## Neurospora crassa mrpl15 (Large ribosomal subunit protein mL57) [Q7S1R6]

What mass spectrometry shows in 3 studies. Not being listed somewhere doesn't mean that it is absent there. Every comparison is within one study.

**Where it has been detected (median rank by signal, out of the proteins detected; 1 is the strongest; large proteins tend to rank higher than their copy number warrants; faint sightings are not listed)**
cultured cells [#1600 of 3200 (2 studies)]
mycelium [#2000 of 3600 (1 study)]
conidia [#2000 of 3600 (1 study)]